Title: Equus caballus CC2D1A coiled-coil and C2 domain containing 1A

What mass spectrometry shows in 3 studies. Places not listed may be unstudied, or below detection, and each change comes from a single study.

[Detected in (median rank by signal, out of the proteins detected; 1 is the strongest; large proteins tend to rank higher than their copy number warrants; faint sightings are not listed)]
• articular cartilage	#1900 of 3000 (1 study)
• left ventricle	#2800 of 4500 (1 study)
• right atrium	#2900 of 4800 (1 study)
• right ventricle	#2900 of 4600 (1 study)
• superficial digital flexor tendon	#2900 of 4600 (1 study)
• left atrium	#2900 of 4500 (1 study)
• deep digital flexor tendon	#2700 of 3900 (1 study)